# STT3A, Dolichyl-diphosphooligosaccharide--protein glycosyltransferase subunit STT3A in Bos taurus [Q2KJI2]

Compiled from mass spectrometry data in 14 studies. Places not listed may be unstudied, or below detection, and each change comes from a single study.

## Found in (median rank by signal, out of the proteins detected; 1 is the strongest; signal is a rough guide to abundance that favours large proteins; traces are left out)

• myoblasts  #540 of 4800 (1 study)
• granulosa cells  #540 of 4100 (1 study)
• cumulus cells  #560 of 2100 (1 study)
• testis  #850 of 4400 (1 study)
• MDBK cells (Bos taurus with Caprine alphaherpesvirus 1)  #780 of 3100 (1 study)
• anterior pituitary  #890 of 3800 (1 study)
• MDBK cells  #840 of 3100 (1 study)
• rumen epithelium  #950 of 3000 (1 study)
• blastocyst  #820 of 2200 (2 studies, 370 to 1300)
• kidney  #1300 of 5200 (1 study)
• corpus luteum  #970 of 1700 (1 study)
• milk somatic cells  #920 of 1500 (1 study)
• arcuate nucleus  #1600 of 4300 (1 study)

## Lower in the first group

• estrous cycle day 8-12 vs day 5-7, in corpus luteum of German Fleckvieh dairy cows: 1.8× (n=8)

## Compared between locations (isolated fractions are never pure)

• outer cortex region 1 vs outer cortex region 2, in insoluble fraction of lens cortex fiber cells from bovine lenses: 3× higher (n=4)